## Intracellular metabolites in Sinorhizobium meliloti lacking the pSymA megaplasmid versus wild type (HILIC negative mode)

The pSymA megaplasmid of Sinorhizobium meliloti carries most of the genes for nodulation and nitrogen fixation together with a range of metabolic genes. A pSymA-cured strain and wild-type Rm2011 were grown in M9 minimal medium with sucrose and sampled at five densities across the growth curve. Extracts were analysed by HILIC mass spectrometry in negative mode.

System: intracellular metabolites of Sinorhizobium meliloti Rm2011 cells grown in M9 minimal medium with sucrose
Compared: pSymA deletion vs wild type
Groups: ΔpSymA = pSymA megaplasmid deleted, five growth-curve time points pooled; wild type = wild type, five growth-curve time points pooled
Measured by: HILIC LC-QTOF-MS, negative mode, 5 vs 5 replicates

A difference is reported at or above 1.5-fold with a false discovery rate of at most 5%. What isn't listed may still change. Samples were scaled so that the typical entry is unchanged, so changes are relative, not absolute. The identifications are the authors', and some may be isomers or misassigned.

Of 53 compounds tested, 4 were higher and 2 lower in “ΔpSymA” than in “wild type”.

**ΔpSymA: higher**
compound	fold	same direction in
Glutathione	3x	5/5
cGMP	2.5x	5/5
ADP	2.1x	5/5
Glutamic acid	1.6x	5/5

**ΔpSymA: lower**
name	fold	same direction in
Pantothenic acid	2.5x	5/5
PG 35:2	1.9x	5/5

Glutathione, cGMP, ADP and glutamic acid are higher without pSymA, while pantothenic acid is lower. Each strain's samples span growth phases rather than being replicate cultures at one phase.